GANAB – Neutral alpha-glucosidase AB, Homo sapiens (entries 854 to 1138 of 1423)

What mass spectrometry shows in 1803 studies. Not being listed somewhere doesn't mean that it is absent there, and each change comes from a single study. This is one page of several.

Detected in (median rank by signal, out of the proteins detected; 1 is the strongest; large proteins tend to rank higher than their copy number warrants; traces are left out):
  abdominal aorta; rank 230 of 600 (1 study)
  right atrial appendage; rank 580 of 3900 (1 study)
  oral squamous cell carcinoma tissue; rank 380 of 1700 (1 study)
  nucleus pulposus; rank 270 of 830 (1 study)
  femoral artery; rank 570 of 3600 (1 study)
  SNU-475 cells; rank 300 of 1000 (1 study)
  embryo; rank 330 of 1200 (1 study)
  uterosacral ligament; rank 280 of 870 (1 study)
  myocardium; rank 520 of 2800 (1 study)
  brain capillary; rank 200 of 390 (1 study)
  3D intestinal model (Homo sapiens with Entamoeba histolytica); rank 350 of 1200 (1 study)
  peritoneum; rank 180 of 320 (1 study)
  trigeminal ganglion; rank 480 of 2300 (1 study)
  hippocampus; rank 660 of 4100 (4 studies, 510 to 2500)
  leukocytes; rank 310 of 880 (1 study)
  temporal cortex; rank 720 of 4800 (2 studies, 660 to 780)
  kidney stone; rank 210 of 400 (1 study)
  duodenum; rank 380 of 1300 (2 studies, 340 to 430)
  C1R cells; rank 510 of 2200 (1 study)
  amygdala; rank 450 of 1700 (1 study)
  cervix; rank 230 of 460 (1 study)
  mural thrombus; rank 450 of 1700 (1 study)
  hTERT-BJ-5ta fibroblasts; rank 540 of 2300 (1 study)
  parietal cortex; rank 680 of 3700 (1 study)
  brainstem; rank 710 of 4000 (1 study)
  frontal cortex; rank 670 of 3500 (6 studies, 230 to 930)
  lung fibroblasts on scaffold; rank 220 of 390 (1 study)
  cultured adipocytes; rank 880 of 6000 (1 study)
  intrahepatic cholangiocarcinoma cell lines; rank 590 of 2700 (1 study)
  heart; rank 610 of 2800 (5 studies, 540 to 980)
  imBMEP-A cells; rank 690 of 3500 (1 study)
  WM989-A6-G3 cells; rank 200 of 280 (1 study)
  breast milk; rank 260 of 460 (1 study)
  seminal plasma; rank 330 of 780 (1 study)
  occipital cortex; rank 750 of 3800 (1 study)
  dermal interstitial fluid; rank 440 of 1300 (1 study)
  temporal lobe; rank 770 of 3800 (1 study)
  MNT-1 cells; rank 960 of 5800 (2 studies, 470 to 1400)
  type 2 skeletal muscle fibers; rank 560 of 1900 (1 study)
  lymph node perfusate; rank 500 of 1500 (1 study)
  nasal secretions; rank 490 of 1400 (1 study)
  stratum corneum; rank 780 of 3500 (1 study)
  saliva; rank 370 of 770 (9 studies, middle half 300 to 460)
  HGEK-16 gingival keratinocytes (Homo sapiens with Aggregatibacter actinomycetemcomitans); rank 780 of 3300 (1 study)
  OCI cells; rank 740 of 2900 (1 study)
  medulla oblongata; rank 760 of 2900 (1 study)
  blood serum; rank 330 of 540 (2 studies, 260 to 390)
  bronchoalveolar lavage fluid; rank 620 of 1900 (4 studies, 290 to 1000)
  sensorimotor cortex; rank 820 of 3200 (1 study)
  middle temporal gyrus; rank 820 of 3200 (1 study)
  gingival crevicular fluid; rank 440 of 880 (1 study)
  substantia nigra; rank 860 of 3200 (4 studies, 270 to 940)
  prefrontal cortex; rank 610 of 1600 (3 studies, 480 to 690)
  skeletal muscle fibers; rank 720 of 2300 (6 studies, 430 to 1200)
  motor cortex; rank 860 of 3000 (1 study)
  cerebrospinal fluid; rank 530 of 1100 (10 studies, middle half 440 to 620)
  amniotic fluid cells; rank 680 of 1800 (3 studies, 270 to 890)
  tumor interstitial fluid; rank 610 of 1400 (2 studies, 310 to 900)
  HGEK-16 gingival keratinocytes (Homo sapiens with Aggregatibacter aphrophilus with Aggregatibacter actinomycetemcomitans); rank 950 of 3300 (1 study)
  HGEK-16 gingival keratinocytes; rank 920 of 3100 (1 study)
  type 1 skeletal muscle fibers; rank 720 of 1900 (1 study)
  surgical drain fluid; rank 680 of 1700 (1 study)
  skeletal muscle; rank 770 of 2100 (16 studies, middle half 610 to 1200)
  bile; rank 760 of 2000 (2 studies, 460 to 1100)
  C-33 A cells; rank 630 of 1400 (1 study)
  blood plasma; rank 530 of 930 (5 studies, 350 to 690)
  HGEK-16 gingival keratinocytes (Homo sapiens with Aggregatibacter aphrophilus); rank 1000 of 3300 (1 study)
  neural retina; rank 520 of 810 (1 study)
  aqueous humor; rank 720 of 1500 (2 studies, 460 to 980)
  drain fluid; rank 720 of 1500 (1 study)
  soleus muscle; rank 1300 of 4700 (2 studies, 1100 to 1500)
  lens; rank 630 of 980 (1 study)
  BxPC-3 cells; rank 1200 of 3300 (3 studies, 95 to 1200)
  dorsolateral prefrontal cortex; rank 1100 of 2800 (1 study)
  saliva (microbial community with Homo sapiens); rank 680 of 1100 (1 study)
  urine; rank 980 of 2300 (4 studies, 440 to 1500)
  follicular fluid; rank 650 of 980 (1 study)
  bone marrow reticulocytes; rank 1100 of 1700 (1 study)
  dental plaque (microbial community with Homo sapiens); rank 1300 of 2500 (1 study)
  SaOS-2 cells; rank 1900 of 5400 (2 studies, 140 to 3700)
  ACH-3P cells; rank 1500 of 2600 (1 study)
  entorhinal cortex; rank 2200 of 4800 (1 study)
  CA1 region of hippocampus; rank 2400 of 5300 (1 study)
  perirhinal cortex; rank 2600 of 4900 (1 study)
  premotor cortex; rank 2300 of 3700 (1 study)
  coronary artery smooth muscle cells; rank 2600 of 3800 (1 study)

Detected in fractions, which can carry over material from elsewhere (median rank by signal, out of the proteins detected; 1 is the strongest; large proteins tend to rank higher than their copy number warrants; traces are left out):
  K562 cells, mitochondria; rank 12 of 3100 (1 study)
  HEK293T cells, gel filtration complex fractions; rank 9 of 1500 (1 study)
  iPSC-derived cortical neurons, insoluble fraction; rank 15 of 3200 (1 study)
  MCF7 cells, membrane and organelle fraction; rank 14 of 1800 (1 study)
  liver, microsomes; rank 21 of 3800 (1 study)
  HEK293T cells, SEC61b-positive ER membrane vesicles; rank 14 of 1700 (1 study)
  retinal pigment epithelium, mitochondria-enriched fraction; rank 26 of 4100 (1 study)
  Caco-2 cells, membranes; rank 23 of 2600 (1 study)
  IMR-90 cells, soluble fraction; rank 38 of 7100 (1 study)
  RPMI 8226 cells, cell surface; rank 24 of 2900 (2 studies, 23 to 26)
  glioblastoma cells, mitochondria-associated membranes; rank 43 of 7500 (1 study)
  metastatic melanoma tissue, extracellular vesicles; rank 43 of 6000 (1 study)
  L363 cells, cell surface; rank 32 of 3000 (1 study)
  HEK293T cells, REEP5-positive ER membrane vesicles; rank 42 of 3700 (1 study)
  SK-BR-3 cells, membranes; rank 35 of 2500 (1 study)
  LAPC-4 cells, extracellular vesicles; rank 59 of 5600 (1 study)
  engineered vascular tissue, soluble extract; rank 72 of 8100 (1 study)
  SH-SY5Y cells, extracellular neuromelanin-like granules; rank 36 of 1900 (1 study)
  PNT2 cells, membranes; rank 46 of 3000 (1 study)
  fibroblasts, organelles; rank 69 of 6700 (1 study)
  foreskin fibroblasts, cytoplasm; rank 65 of 5900 (1 study)
  HEK293 cells, soluble fraction; rank 56 of 4300 (1 study)
  fibroblasts, mitochondria-enriched membranes; rank 48 of 3100 (1 study)
  BxPC-3 cells, extracellular vesicles (Homo sapiens with Rattus norvegicus); rank 27 of 960 (1 study)
  fibroblasts, organelles (Homo sapiens with Murine respirovirus); rank 74 of 6700 (1 study)
  bone marrow, extracellular vesicles; rank 28 of 950 (1 study)
  liver, low-speed pellet; rank 57 of 3600 (1 study)
  PC-3 cells, membranes; rank 66 of 4600 (1 study)
  Huh7 cells, cytoplasm; rank 74 of 5700 (1 study)
  U2OS cells, mitochondria-enriched membranes; rank 63 of 3900 (1 study)
  myeloma plasma cells, cell surface; rank 46 of 2000 (1 study)
  KG-1a cells, SMA-resistant membranes; rank 53 of 2700 (1 study)
  lung adenocarcinoma cell lines, membranes; rank 50 of 2200 (1 study)
  HCT116 cells, membranes; rank 60 of 3100 (2 studies, 52 to 67)
  NCI-H358 cells in decellularized lung scaffold, extracellular matrix extract (Homo sapiens with Rattus norvegicus); rank 60 of 3000 (1 study)
  brain microvessels, microvessels; rank 45 of 1600 (1 study)
  DiFi cells, extracellular nanoparticles; rank 41 of 1300 (1 study)
  K562 cells, lysosomes; rank 70 of 3700 (1 study)
  neuroblastoma xenograft, plasma membrane; rank 76 of 4300 (1 study)
  K562 cells, mitochondria soluble fraction; rank 55 of 2200 (1 study)
  HNSCC cell lines, culture medium; rank 68 of 3000 (1 study)
  Caco-2 cells, culture medium; rank 57 of 2100 (2 studies, 28 to 86)
  fibroblasts, mitochondria; rank 61 of 2300 (1 study)
  adipocytes, mitochondria; rank 57 of 2000 (1 study)
  LNCaP cells, extracellular vesicles; rank 79 of 3800 (1 study)
  BV-173 cells, cell surface; rank 65 of 2500 (1 study)
  endothelial cells, soluble fraction; rank 30 of 530 (1 study)
  SH-SY5Y cells, plasma membrane; rank 89 of 4600 (1 study)
  retina, RIPA buffer extract; rank 89 of 4600 (1 study)
  HepG2 cells, mitochondria; rank 54 of 1700 (1 study)
  engineered vascular tissue, ECM-enriched extract (guanidine); rank 120 of 7800 (1 study)
  NB-EBC1 cells, plasma membrane; rank 94 of 5000 (1 study)
  A549 cells, early endosomes (Homo sapiens with Influenza A virus); rank 120 of 7400 (1 study)
  IMR-5 cells, plasma membrane; rank 90 of 4500 (1 study)
  HCT116 cells, cytoplasm; rank 74 of 3000 (2 studies, 63 to 85)
  fibroblasts, nucleus (Homo sapiens with Murine respirovirus); rank 110 of 6600 (1 study)
  U2OS cells, mitochondrial membranes; rank 82 of 3600 (1 study)
  HEK293T cells, culture medium; rank 54 of 1600 (1 study)
  fibroblasts, nucleus; rank 110 of 6600 (1 study)
  pancreatic cancer cell lines, cell surface; rank 83 of 3600 (1 study)
  HEK293T cells, mitochondria; rank 74 of 2800 (3 studies, 54 to 810)
  SUP-B15 cells, cell surface; rank 69 of 2300 (1 study)
  adipocytes, extracellular vesicles; rank 44 of 920 (1 study)
  MHCC97L cells, extracellular vesicles; rank 56 of 1500 (1 study)
  Kelly cells, plasma membrane; rank 85 of 3400 (1 study)
  NGP cells, plasma membrane; rank 110 of 5500 (1 study)
  NLF cells, plasma membrane; rank 100 of 4300 (1 study)
  Caco-2 cells, extracellular vesicles; rank 67 of 1700 (1 study)
  retina, lysis buffer extract; rank 110 of 4400 (1 study)
  SH-SY5Y cells, mitochondria; rank 90 of 3000 (1 study)
  MDA-MB-231 cells, membranes; rank 110 of 4300 (1 study)
  skin, amyloid fibril extract; rank 72 of 1900 (1 study)
  K562 cells, lysosomal insoluble fraction; rank 100 of 3600 (1 study)
  HEK293F cells, microsomes; rank 100 of 3500 (1 study)
  K562 cells, mitochondria insoluble fraction; rank 95 of 2700 (1 study)
  angular gyrus, sarkosyl-insoluble fraction; rank 160 of 7500 (1 study)
  ARPE-19 cells, late endosomes; rank 93 of 2400 (1 study)
  RS4;11 cells, cell surface; rank 98 of 2600 (1 study)
  SW480 cells, extracellular vesicles; rank 87 of 2000 (1 study)
  PC-3 cells, extracellular vesicles; rank 120 of 3600 (1 study)
  Ewing sarcoma xenograft tumors, plasma membrane (Homo sapiens with Mus musculus); rank 84 of 1800 (1 study)
  TOM-1 cells, cell surface; rank 94 of 2300 (1 study)
  K562 cells, NP-40-soluble fraction; rank 140 of 5400 (1 study)
  NBL-S cells, plasma membrane; rank 140 of 4800 (1 study)
  PLB-985 cells, extracellular vesicles (Homo sapiens with Aspergillus fumigatus); rank 78 of 1500 (1 study)
  HEK293T cells, FUS droplets; rank 98 of 2400 (1 study)
  SHEP21N cells, membranes; rank 120 of 3200 (1 study)
  COLO 205 cells, extracellular vesicles; rank 94 of 2100 (1 study)
  BJ fibroblasts, protein aggregates; rank 80 of 1500 (1 study)
  MCF7 cells, nucleus; rank 65 of 980 (1 study)
  plasma cells, cell surface; rank 120 of 3500 (1 study)
  MM.1S cells, cell surface; rank 110 of 2900 (1 study)
  PLB-985 cells, extracellular vesicles; rank 81 of 1500 (1 study)
  spinal cord, synaptoneurosomes; rank 160 of 5500 (1 study)
  JEG-3 cells, extracellular vesicles (Homo sapiens with Zika virus); rank 85 of 1600 (1 study)
  HEK293T cells, lysosomes; rank 110 of 2700 (1 study)
  dermal fibroblasts, microfibrils; rank 35 of 270 (1 study)
  umbilical vein endothelial cells, mitochondria (Homo sapiens with Acinetobacter baumannii); rank 110 of 2600 (1 study)
  kidney tubulointerstitium, cellular fraction; rank 98 of 2000 (1 study)
  activated naive B cells, organelles; rank 48 of 470 (1 study)
  MHCCLM3 cells, extracellular vesicles; rank 86 of 1500 (1 study)
  trophectoderm stem cells, cell surface; rank 72 of 1000 (1 study)
  SW1573 cells, culture medium; rank 71 of 970 (1 study)
  brain microvascular endothelial cells, extracellular vesicles (Homo sapiens with Escherichia coli); rank 79 of 1200 (1 study)
  HEK293 cells, mitochondria; rank 120 of 2900 (7 studies, 39 to 1600)
  fetal cortex cerebroids, cellular CHAPS-soluble fraction; rank 120 of 2700 (1 study)
  cerebral cortex, microvessels; rank 180 of 6100 (1 study)
  COLO 205 cells, culture medium; rank 110 of 2200 (1 study)
  HEK293T cells, microsomes; rank 190 of 6400 (1 study)
  trophectoderm stem cells, nanovesicles; rank 110 of 2100 (1 study)
  pancreatic ductal adenocarcinoma cells, secretome; rank 140 of 3100 (1 study)
  HPDE cells, culture medium; rank 110 of 2000 (1 study)
  virions (Human betaherpesvirus 5 with Homo sapiens); rank 120 of 2300 (2 studies)
  EBV B lymphoblastoid cells, cell surface; rank 130 of 2700 (1 study)
  iPSC-derived motor neurons, synaptosomes; rank 140 of 3300 (1 study)
  brain microvascular endothelial cells, culture medium; rank 100 of 1700 (1 study)
  A431 cells, culture medium; rank 85 of 1100 (1 study)
  LoVo cells, extracellular vesicles; rank 110 of 2000 (1 study)
  HCT116 cells, nucleus; rank 160 of 4100 (2 studies, 38 to 290)
  THP-1 macrophages, lipid droplets; rank 100 of 1600 (1 study)
  MIHA cells, extracellular vesicles; rank 110 of 1800 (1 study)
  IMR-90 cells, lysosomes; rank 94 of 1300 (1 study)
  MOLM-13 cells, mitochondria; rank 120 of 2100 (1 study)
  HT-29 cells, culture medium; rank 120 of 2200 (1 study)
  A549 cells, late endosomes (Homo sapiens with Influenza A virus); rank 220 of 7200 (1 study)
  induced pluripotent stem cells, mitochondria-enriched membranes; rank 150 of 3300 (1 study)
  angular gyrus, Sarkosyl-soluble fraction; rank 170 of 4000 (1 study)
  umbilical vein endothelial cells, mitochondria; rank 140 of 2900 (1 study)
  HT-29 cells, extracellular vesicles; rank 130 of 2300 (1 study)
  HT-1197 cells, amyloid fraction; rank 100 of 1500 (1 study)
  NCI-H358 tumoroids, extracellular matrix extract; rank 140 of 2500 (1 study)
  NCCIT cells, membranes; rank 160 of 3400 (1 study)
  DiFi cells, supermeres; rank 90 of 1100 (2 studies, 73 to 110)
  N/TERT keratinocytes, cell surface; rank 150 of 2800 (1 study)
  BEL-1 cells, cell surface; rank 140 of 2300 (1 study)
  vascular smooth muscle cells, extracellular matrix; rank 62 of 480 (1 study)
  HEK293 cells, cytosol; rank 140 of 2200 (2 studies, 110 to 160)
  MIA PaCa-2 cells, soluble fraction; rank 130 of 2000 (1 study)
  SH-SY5Y cells, cell surface; rank 140 of 2300 (1 study)
  cancer-associated fibroblasts, culture medium; rank 190 of 4100 (1 study)
  placenta, culture medium; rank 57 of 360 (1 study)
  HCT116 cells, extracellular vesicles; rank 130 of 1800 (1 study)
  pancreatic cancer cell lines, culture medium; rank 170 of 2900 (2 studies, 130 to 210)
  seminal plasma, extracellular vesicles; rank 82 of 720 (1 study)
  SUIT-2 cells, culture medium; rank 130 of 1900 (1 study)
  MDA-MB-231 cells, cell surface; rank 66 of 450 (1 study)
  colorectal cancer cell lines, culture medium; rank 200 of 4100 (1 study)
  RT4 cells, amyloid fraction; rank 110 of 1300 (1 study)
  KM12L4a cells, culture medium; rank 160 of 2700 (1 study)
  vascular smooth muscle cells, extracellular vesicles; rank 150 of 2300 (2 studies, 150 to 160)
  LoVo cells, culture medium; rank 150 of 2100 (1 study)
  MDA-MB-468 cells, culture medium; rank 160 of 2400 (1 study)
  BEAS-2B cells, cytoplasm; rank 200 of 3800 (1 study)
  LN-18 cells, culture medium; rank 74 of 510 (1 study)
  HAP1 cells, mitochondria; rank 170 of 2700 (1 study)
  SEM cells, cell surface; rank 160 of 2400 (1 study)
  HCT116 cells, culture medium; rank 160 of 2400 (2 studies, 100 to 220)
  gastric mucus, mucus; rank 100 of 970 (1 study)
  AMO-1 cells, cell surface; rank 170 of 2600 (3 studies, 73 to 240)
  Capan-2 cells, culture medium; rank 81 of 560 (1 study)
  HEK293 cells, exported nanoparticle-condensate complexes; rank 180 of 2500 (1 study)
  brain microvascular endothelial cells, extracellular vesicles; rank 140 of 1500 (3 studies, 53 to 210)
  trophectoderm stem cells, extracellular vesicles; rank 170 of 2300 (1 study)
  MDA-MB-231 cells, culture medium; rank 190 of 2700 (3 studies, 170 to 230)
  JEG-3 cells, extracellular vesicles; rank 150 of 1600 (1 study)
  SK-N-BE(2)-C cells, plasma membrane; rank 260 of 4900 (1 study)
  T98G cells, culture medium; rank 79 of 450 (1 study)
  lung cancer cell lines, culture medium; rank 240 of 4100 (1 study)
  cardiac progenitor cells, extracellular vesicles; rank 120 of 1100 (1 study)
  16HBE14o- cells, microvesicles; rank 240 of 3800 (1 study)
  skin, cellular extract; rank 150 of 1500 (1 study)
  HEK293T cells, extracellular vesicles; rank 190 of 2300 (4 studies, 95 to 480)
  THP-1 cells, culture medium; rank 180 of 2000 (1 study)
  virions (Zaire ebolavirus with Homo sapiens); rank 230 of 3300 (1 study)
  HEK293 cells, culture medium; rank 180 of 1900 (2 studies, 110 to 250)
  OMM2.5 cells, extracellular vesicles; rank 160 of 1600 (1 study)
  DOK cells, migrasomes; rank 200 of 2300 (1 study)
  T128 cells, cell surface; rank 220 of 2800 (1 study)
  SK-N-AS cells, plasma membrane; rank 280 of 4400 (1 study)
  ARPE-19 cells, early endosomes; rank 210 of 2600 (1 study)
  WI-26 fibroblasts, culture medium; rank 190 of 2000 (1 study)
  HEK293F cells, cytoplasm; rank 320 of 5700 (1 study)
  cerebral cortex, synaptoneurosomes; rank 320 of 5400 (1 study)
  liver, mitochondria; rank 95 of 480 (1 study)
  REH cells, cell surface; rank 210 of 2300 (1 study)
  BxPC-3 cells, extracellular vesicles; rank 260 of 3600 (2 studies, 4 to 520)
  H522 cells, culture medium; rank 160 of 1300 (1 study)
  16HBE14o- cells, extracellular vesicles; rank 130 of 830 (1 study)
  stomach, ultrafiltrate below 10 kDa; rank 180 of 1700 (1 study)
  PANC-1 cells, extracellular vesicles; rank 230 of 2500 (1 study)
  glioblastoma cells, culture medium; rank 220 of 2300 (2 studies, 180 to 250)
  HEK293 cells, nucleus; rank 160 of 1200 (1 study)
  KOPN-8 cells, cell surface; rank 210 of 2100 (1 study)
  platelets, secretome; rank 200 of 1900 (1 study)
  SU-DHL-5 cells, chromatin; rank 280 of 3400 (1 study)
  rhabdomyosarcoma cells, membranes; rank 320 of 4500 (1 study)
  breast cancer cell lines, culture medium; rank 180 of 1500 (1 study)
  dermis, salt-extractable matrix; rank 120 of 640 (1 study)
  HEK293T cells, polyG inclusions; rank 110 of 520 (1 study)